Caenorhabditis elegans hrpa-1 (Heterogeneous nuclear ribonucleoprotein A1)

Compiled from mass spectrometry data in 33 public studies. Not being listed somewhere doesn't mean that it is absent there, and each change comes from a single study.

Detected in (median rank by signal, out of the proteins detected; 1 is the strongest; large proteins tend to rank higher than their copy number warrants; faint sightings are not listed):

whole organism | #440 of 3800 (7 studies, 320 to 840)
embryo | #320 of 1900 (1 study)
whole animal | #510 of 4300 (5 studies, 140 to 750)
young adult | #580 of 4900 (3 studies, 560 to 610)
whole body | #610 of 5100 (8 studies, middle half 390 to 800)
gravid adult | #520 of 3400 (1 study)
adult worm | #410 of 2100 (1 study)
dauer larva | #500 of 3100 (1 study)
gonad | #460 of 2500 (1 study)
L4 larva | #620 of 3800 (2 studies, 490 to 740)
larva | #640 of 3300 (1 study)
germline | #370 of 720 (1 study)
intestine | #1000 of 2100 (1 study)
whole worm | #840 of 1400 (1 study)

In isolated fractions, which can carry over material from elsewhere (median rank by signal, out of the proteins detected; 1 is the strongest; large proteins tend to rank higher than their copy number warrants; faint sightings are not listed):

whole-animal lysate, soluble fraction | #350 of 4000 (1 study)
L4 larva, mitochondria | #460 of 5900 (1 study)

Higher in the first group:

added Sip1 vs no added chaperone, in soluble fraction of lysate from non-synchronized hsp-17 deletion Caenorhabditis elegans heated at 37 °C: 1.6× (n=4)
daf-2(e1370) vs wild type, both at day 15 of adulthood, in whole adult C. elegans worms: 3× (n=4)
200 µg/mL silica nanoparticles vs water mock control, in whole 4-day-old adult Caenorhabditis elegans EG1285 unc-47p::GFP GABAergic reporter worms: 1.7× (n=6)

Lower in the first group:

day 15 vs day 1 of adulthood, wild type, in whole adult C. elegans worms: 1.9× (n=4)

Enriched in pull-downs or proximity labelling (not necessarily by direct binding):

gld-1::gfp mRNA pulldown vs no-target control, in RNA pull-downs from UV-crosslinked young adult Caenorhabditis elegans lysates: quantified only in gld-1::gfp mRNA (n=3)
GCN-1 pull-down vs N2 control, in GFP-Trap pull-downs from Caenorhabditis elegans: 3× (n=3)
UV-crosslinked vs non-crosslinked oligo(dT) capture, wild type, in oligo(dT) pull-downs from young adult wild-type Caenorhabditis elegans worms: 8.5× (n=2)

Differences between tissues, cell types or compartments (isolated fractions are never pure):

gonad vs intestine, single-worm tissue, in Caenorhabditis elegans: 3.4× higher (n=6)
gonad vs intestine, in Caenorhabditis elegans: 2.4× higher (n=3)